== MGAL_10B020145 – Eukaryotic translation initiation factor 3 subunit C, Mytilus galloprovincialis ==

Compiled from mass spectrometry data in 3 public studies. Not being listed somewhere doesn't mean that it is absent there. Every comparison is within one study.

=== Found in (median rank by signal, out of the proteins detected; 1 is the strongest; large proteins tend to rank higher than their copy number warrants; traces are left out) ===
* oocytes | no. 140 of 2700 (1 study)
* gill | no. 260 of 3600 (1 study)
* hemocytes | no. 260 of 1100 (1 study)